# Metabolites of mouse heart collected after cervical dislocation

Hearts were removed from fasted adult male C57BL/6J mice within minutes of cervical dislocation and frozen in liquid nitrogen. Polar metabolites and some lipids were measured by HILIC LC-MS in negative mode. Peak areas of different compounds reflect ionization efficiency as well as amount, so the ranking is only a rough guide to abundance.

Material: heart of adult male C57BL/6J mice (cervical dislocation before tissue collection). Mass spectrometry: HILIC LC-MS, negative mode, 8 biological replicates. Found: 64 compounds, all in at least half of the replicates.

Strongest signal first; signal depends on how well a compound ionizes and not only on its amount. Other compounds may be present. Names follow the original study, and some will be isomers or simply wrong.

| rank | metabolite |
| --- | --- |
| 1 | Taurine |
| 2 | Lactic acid |
| 3 | PI 38:4 |
| 4 | Adenine |
| 5 | PS 40:6 |
| 6 | PC 38:6 |
| 7 | Glutamic acid |
| 8 | PE 40:6 |
| 9 | AMP |
| 10 | Glutamine |
| 11 | Glutathione |
| 12 | Alanine |
| 13 | Malic acid |
| 14 | Succinic acid |
| 15 | Stearic acid |
| 16 | PE 38:6 |
| 17 | Pantothenic acid |
| 18 | ADP |
| 19 | Palmitic acid |
| 20 | PE O-38:6 |
| 21 | Citric acid |
| 22 | Leucine or Isoleucine |
| 23 | Glycerol 3-phosphate |
| 24 | Aspartic acid |
| 25 | PE O-40:6 |
| 26 | Arginine |
| 27 | N-Acetylornithine |
| 28 | PE 38:4 |
| 29 | Uridine |
| 30 | Hypoxanthine |
| 31 | PC 36:4 |
| 32 | PC 34:2 |
| 33 | PS 38:4 |
| 34 | Xanthine |
| 35 | Oleic acid |
| 36 | myo-Inositol |
| 37 | Phenylalanine |
| 38 | NAD+ |
| 39 | Histidine |
| 40 | ATP |
| 41 | Valine |
| 42 | 4-Aminobenzoic acid or Anthranilic acid |
| 43 | Gluconic acid |
| 44 | Serine |
| 45 | Lysine |
| 46 | Methionine |
| 47 | Hexose phosphate |
| 48 | Tyrosine |
| 49 | Uracil |
| 50 | Tryptophan |
| 51 | Proline |
| 52 | Asparagine |
| 53 | Phosphocreatine |
| 54 | Ribulose 5-phosphate or Ribose 5-phosphate |
| 55 | Threonine |
| 56 | Glutathione disulfide |
| 57 | Citrulline |
| 58 | Glycine |
| 59 | Ornithine |
| 60 | Acetoacetic acid |
| 61 | 3-Phosphoglyceric acid |
| 62 | 2-Oxoglutaric acid |
| 63 | Guanine |
| 64 | Xanthosine |

Taurine, which heart muscle holds at high concentration, leads the list. Lactate, succinate and AMP are prominent while phosphocreatine and ATP are low, as expected for heart that became ischemic before it was frozen.